Protein content of adult wild-type zebrafish heart atria (1 to 206 of 827)

Atria were dissected from adult wild-type zebrafish hearts, separated from the ventricles and pooled, and their Triton-soluble proteins were measured by isobaric-tag mass spectrometry. In this study they are the wild-type reference for fish carrying a small in-frame deletion in the A-band region of cardiac titin (ttna).

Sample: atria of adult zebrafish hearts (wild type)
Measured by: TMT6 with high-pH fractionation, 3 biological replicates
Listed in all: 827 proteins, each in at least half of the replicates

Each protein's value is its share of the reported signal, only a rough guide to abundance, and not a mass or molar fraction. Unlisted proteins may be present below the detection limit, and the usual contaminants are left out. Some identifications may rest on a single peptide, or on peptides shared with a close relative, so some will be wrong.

| rank | gene | protein | amount (ppm) |
| --- | --- | --- | --- |
| 1 | actc1a | Actin alpha cardiac muscle 1a | 160000 |
| 2 | ba1 | Hemoglobin subunit beta-1 | 51000 |
| 3 | si:ch211-5k11.8 | Hemoglobin subunit alpha | 41000 |
| 4 | mb | Myoglobin | 33000 |
| 5 | cmlc1 |  | 23000 |
| 6 | tpm4a |  | 21000 |
| 7 | gapdh | Glyceraldehyde-3-phosphate dehydrogenase | 20000 |
| 8 | apoa1b | Apolipoprotein A-Ib | 19000 |
| 9 | myl7 | Myosin light chain 2 Mlc2a | 15000 |
| 10 | atp5fa1 | ATP synthase subunit alpha | 14000 |
| 11 | ldha | L-lactate dehydrogenase A chain | 14000 |
| 12 | atp5f1b | ATP synthase subunit beta | 12000 |
| 13 | atp2a2a |  | 12000 |
| 14 | aldoab | Fructose-bisphosphate aldolase | 12000 |
| 15 | hbaa1 | Hemoglobin subunit alpha | 11000 |
| 16 | desma | Desmin | 10000 |
| 17 | slc25a5 | ADP/ATP translocase | 10000 |
| 18 | slc25a3b | Solute carrier family 25 member 3 | 10000 |
| 19 | ba2 | Hemoglobin subunit beta-2 | 10000 |
| 20 | idh2 |  | 8900 |
| 21 | mdh2 | Malate dehydrogenase | 8200 |
| 22 | apoa1a | Apolipoprotein A-Ia | 7900 |
| 23 | actbb | Actin, cytoplasmic 2 | 6900 |
| 24 | acta1a |  | 6500 |
| 25 | ldhba | L-lactate dehydrogenase B-A chain | 6300 |
| 26 | mdh1aa | Malate dehydrogenase | 6100 |
| 27 | got2a | Aspartate aminotransferase, mitochondrial | 6000 |
| 28 | aldoaa | Fructose-bisphosphate aldolase | 6000 |
| 29 | nppa | Natriuretic peptide A | 5900 |
| 30 | eno3 | Beta-enolase | 5700 |
| 31 | myh6 |  | 5600 |
| 32 | atp5po | ATP synthase peripheral stalk subunit OSCP, mitochondrial | 5500 |
| 33 | aco2 |  | 4700 |
| 34 | gsna |  | 4600 |
| 35 | acaa2 |  | 4400 |
| 36 | hspb1 | Heat shock protein beta-1 | 4300 |
| 37 | zgc:113984 | Histone H3.2 | 4100 |
| 38 | ckma | creatine kinase | 4000 |
| 39 | atp5l | ATP synthase subunit g | 4000 |
| 40 | krt8 | Keratin, type II cytoskeletal 8 | 4000 |
| 41 | slc4a1a |  | 4000 |
| 42 | tfa |  | 3900 |
| 43 | actn2b |  | 3900 |
| 44 | gstm.1 |  | 3900 |
| 45 | cs | Citrate synthase, mitochondrial | 3800 |
| 46 | atp5if1b | ATPase inhibitor B, mitochondrial | 3800 |
| 47 | ndufs1 |  | 3700 |
| 48 | hbaa2 | Hemoglobin, alpha adult 2 | 3500 |
| 49 | pkma | Pyruvate kinase | 3400 |
| 50 | hbba2 | Hemoglobin, beta adult 2 | 3400 |
| 51 | ywhabb | 14-3-3 protein beta/alpha-B | 3300 |
| 52 | cox5aa | Cytochrome c oxidase subunit 5A, mitochondrial | 3300 |
| 53 | tnnc1b | Troponin C, slow skeletal and cardiac muscles | 3200 |
| 54 | atp5f1c |  | 3200 |
| 55 | uqcrfs1 | Cytochrome b-c1 complex subunit Rieske, mitochondrial | 3100 |
| 56 | nme2b.2 | Nucleoside diphosphate kinase | 3000 |
| 57 | vdac3 | Non-selective voltage-gated ion channel VDAC3 | 2900 |
| 58 | atp5mc1 | ATP synthase lipid-binding protein | 2900 |
| 59 | anxa2a |  | 2800 |
| 60 | pdha1a | Pyruvate dehydrogenase E1 component subunit alpha | 2800 |
| 61 | actc1a |  | 2800 |
| 62 | hadhb |  | 2800 |
| 63 | vdac2 | Non-selective voltage-gated ion channel VDAC2 | 2700 |
| 64 | cox5b2 | Cytochrome c oxidase subunit 5B, mitochondrial | 2700 |
| 65 | si:ch1073-159d7.2 | Histone H4 | 2600 |
| 66 | acat1 | Acetyl-CoA acetyltransferase, mitochondrial | 2500 |
| 67 | fgg | Fgg protein | 2500 |
| 68 | atp5pd | ATP synthase subunit d, mitochondrial | 2400 |
| 69 | idh1 |  | 2400 |
| 70 | gapdh-2 | Glyceraldehyde-3-phosphate dehydrogenase 2 | 2400 |
| 71 | atp5pb |  | 2400 |
| 72 | tnnt2a |  | 2300 |
| 73 | hadh | Hydroxyacyl-coenzyme A dehydrogenase, mitochondrial | 2200 |
| 74 | gstm.3 | glutathione transferase | 2200 |
| 75 | uqcrb | Cytochrome b-c1 complex subunit 7 | 2200 |
| 76 | aldh2.2 |  | 2200 |
| 77 | hpx | Hemopexin | 2200 |
| 78 | tnni1b |  | 2200 |
| 79 | hspa8 |  | 2200 |
| 80 | apoa2 | Apolipoprotein A-II | 2200 |
| 81 | immt | MICOS complex subunit MIC60 | 2100 |
| 82 | nnt2 |  | 2100 |
| 83 | aifm1 |  | 2100 |
| 84 | cox5ab | Cytochrome c oxidase subunit 5A, mitochondrial | 2100 |
| 85 | cyc | Cytochrome c | 2100 |
| 86 | nnt | NAD(P) transhydrogenase, mitochondrial | 2000 |
| 87 | krt94 |  | 2000 |
| 88 | pgk1 |  | 2000 |
| 89 | pygmb | Alpha-1,4 glucan phosphorylase | 2000 |
| 90 | fabp4a | Fatty acid binding protein 11a | 2000 |
| 91 | mt-co2 | Cytochrome c oxidase subunit 2 | 2000 |
| 92 | phb | Prohibitin | 1900 |
| 93 | me3 | Malic enzyme | 1900 |
| 94 | fetub | Fetuin B | 1900 |
| 95 | atp1a1a.1 | Sodium/potassium-transporting ATPase subunit alpha | 1800 |
| 96 | atp5f1e | ATP synthase F1 subunit epsilon | 1800 |
| 97 | atp5md | ATP synthase membrane subunit DAPIT, mitochondrial | 1700 |
| 98 | apoa4b.1 |  | 1700 |
| 99 | vtg6 |  | 1700 |
| 100 | crp3 | Pentraxin family member | 1700 |
| 101 | etfa | Electron transfer flavoprotein subunit alpha | 1700 |
| 102 | pdhb | Pyruvate dehydrogenase E1 component subunit beta | 1600 |
| 103 | tuba8l4 |  | 1600 |
| 104 | cyc1 | Cytochrome c1, heme protein, mitochondrial | 1600 |
| 105 | got1 | Aspartate aminotransferase | 1500 |
| 106 | cox4i1l | Cytochrome c oxidase subunit 4 | 1500 |
| 107 | hadhab |  | 1500 |
| 108 | pfkmb |  | 1400 |
| 109 | eno1a | phosphopyruvate hydratase | 1400 |
| 110 | uqcrc1 |  | 1400 |
| 111 | si:ch211-113a14.11 |  | 1400 |
| 112 | cox6c | Cytochrome c oxidase subunit 6C | 1400 |
| 113 | tpi1b | Triosephosphate isomerase | 1400 |
| 114 | glud1b | glutamate dehydrogenase [NAD(P)(+)] | 1400 |
| 115 | ckmt2b | Creatine kinase S-type, mitochondrial | 1400 |
| 116 | vtg2 | Vitellogenin 2 | 1400 |
| 117 | eef2b | Elongation factor 2b | 1300 |
| 118 | srl | Sarcalumenin | 1300 |
| 119 | myom1b |  | 1300 |
| 120 | tufm | Elongation factor Tu | 1300 |
| 121 | sdha | Succinate dehydrogenase [ubiquinone] flavoprotein subunit, mitochondrial | 1300 |
| 122 | hk1 |  | 1300 |
| 123 | fh | Fumarate hydratase, mitochondrial | 1300 |
| 124 | uqcrc2b | Cytochrome b-c1 complex subunit 2, mitochondrial | 1300 |
| 125 | eci2 |  | 1300 |
| 126 | ndufb10 |  | 1300 |
| 127 | zgc:55461 |  | 1300 |
| 128 | myom2a |  | 1200 |
| 129 | cap1 | Adenylyl cyclase-associated protein | 1200 |
| 130 | prdx2 | Peroxiredoxin-1 | 1200 |
| 131 | leg1a | Protein leg1a | 1200 |
| 132 | ndufs2 | NADH dehydrogenase [ubiquinone] iron-sulfur protein 2, mitochondrial | 1200 |
| 133 | tmsb4x | Thymosin beta | 1200 |
| 134 | uqcrh |  | 1100 |
| 135 | ndufa8 | NADH dehydrogenase [ubiquinone] 1 alpha subcomplex subunit 8 | 1100 |
| 136 | acadvl |  | 1100 |
| 137 | mybphb | Myosin-binding protein H | 1100 |
| 138 | dldh |  | 1100 |
| 139 | serpina1l |  | 1100 |
| 140 | sucla2 | Succinate--CoA ligase [ADP-forming] subunit beta, mitochondrial | 1100 |
| 141 | ndufa2 | NADH dehydrogenase [ubiquinone] 1 alpha subcomplex subunit 2 | 1100 |
| 142 | gpia |  | 1100 |
| 143 | pgam2 | Phosphoglycerate mutase | 1100 |
| 144 | dnah9 |  | 1000 |
| 145 | ywhaba | 14-3-3 protein beta/alpha-A | 1000 |
| 146 | ogdha | 2-oxoglutarate dehydrogenase complex component E1 | 1000 |
| 147 | echs1 | Enoyl-CoA hydratase, mitochondrial | 1000 |
| 148 | slc8a1a | Solute carrier family 8 member 1a | 1000 |
| 149 | etfb |  | 1000 |
| 150 | dlat |  | 1000 |
| 151 | fga | Fibrinogen alpha chain | 1000 |
| 152 | c3a.1 |  | 1000 |
| 153 | ndrg4 |  | 980 |
| 154 | vclb |  | 980 |
| 155 | anxa13 |  | 970 |
| 156 | atp5pf | ATP synthase-coupling factor 6, mitochondrial | 970 |
| 157 | hadhaa | Trifunctional enzyme subunit alpha, mitochondrial | 970 |
| 158 | aldocb | Fructose-bisphosphate aldolase C-B | 960 |
| 159 | ywhabl | Tyrosine 3-monooxygenase/tryptophan 5-monooxygenase activation protein, beta polypeptide like isoform X1 | 960 |
| 160 | atp5meb |  | 950 |
| 161 | gstr | Glutathione S-transferase rho | 940 |
| 162 | ppiab | Peptidyl-prolyl cis-trans isomerase | 940 |
| 163 | cav1 | Caveolin | 930 |
| 164 | gstk1 | Glutathione S-transferase kappa | 930 |
| 165 | s100a10b | Protein S100 | 920 |
| 166 | eef1a | Elongation factor 1-alpha | 920 |
| 167 | tnnc1a | Troponin C, slow skeletal and cardiac muscles | 910 |
| 168 | eci1 |  | 900 |
| 169 | atp5mf | ATP synthase membrane subunit f | 900 |
| 170 | dpysl2b |  | 900 |
| 171 | ckbb | creatine kinase | 890 |
| 172 | got2b |  | 890 |
| 173 | pccb | Propionyl-CoA carboxylase beta chain, mitochondrial | 870 |
| 174 | cahz | Carbonic anhydrase | 860 |
| 175 | idh3a | Isocitrate dehydrogenase [NAD] subunit, mitochondrial | 830 |
| 176 | apoc1 | Apolipoprotein C-I | 830 |
| 177 | hspa5 |  | 820 |
| 178 | gnb1 | Guanine nucleotide-binding protein G(I)/G(S)/G(T) subunit beta-1 | 820 |
| 179 | slmapa |  | 810 |
| 180 | a2ml |  | 800 |
| 181 | pygb | Alpha-1,4 glucan phosphorylase | 800 |
| 182 | hspe1 | 10 kDa heat shock protein, mitochondrial | 790 |
| 183 | ndufa9a | NADH dehydrogenase [ubiquinone] 1 alpha subcomplex subunit 9, mitochondrial | 780 |
| 184 | ak1 |  | 780 |
| 185 | aldh7a1 |  | 770 |
| 186 | apobb.1 | Apolipoprotein Bb, tandem duplicate 1 | 770 |
| 187 | fhl2a | Four and a half LIM domains 2a | 760 |
| 188 | pdlim5b |  | 760 |
| 189 | mmut | Methylmalonyl-CoA mutase, mitochondrial | 760 |
| 190 | bcat2 | Branched-chain-amino-acid aminotransferase | 760 |
| 191 | dhrs4 |  | 750 |
| 192 | rps10 | Ribosomal protein S10 | 750 |
| 193 | ndufa4a | Cytochrome c oxidase subunit NDUFA4 | 750 |
| 194 | acadm | Medium-chain specific acyl-CoA dehydrogenase, mitochondrial | 750 |
| 195 | ywhae1 | 14-3-3 protein epsilon | 740 |
| 196 | hnrnpa0b |  | 730 |
| 197 | popdc1 | Popeye domain-containing protein 1 | 720 |
| 198 | mtch2 | Mitochondrial carrier homolog 2 | 710 |
| 199 | atp1a3b |  | 710 |
| 200 | cox7a2l | Cytochrome c oxidase subunit 7A2-like, mitochondrial | 710 |
| 201 | ndufb6 | NADH dehydrogenase [ubiquinone] 1 beta subcomplex subunit 6 | 710 |
| 202 | phb2a | Prohibitin | 690 |
| 203 | rap1b | Ras-related protein Rap-1b | 690 |
| 204 | pcca |  | 690 |
| 205 | hspa9 |  | 680 |
| 206 | c1qbp | Complement component 1 Q subcomponent-binding protein, mitochondrial | 680 |

Cardiac actin leads the list, and atrial markers such as the atrial myosin light chain myl7, natriuretic peptide A and myh6 rank high, as do glycolytic and mitochondrial energy enzymes. The atrium holds a lot of blood, so hemoglobins, apolipoproteins and transferrin make up a sizeable part of the upper ranks. The extract is the detergent-soluble fraction, which may under-represent large, insoluble sarcomeric proteins.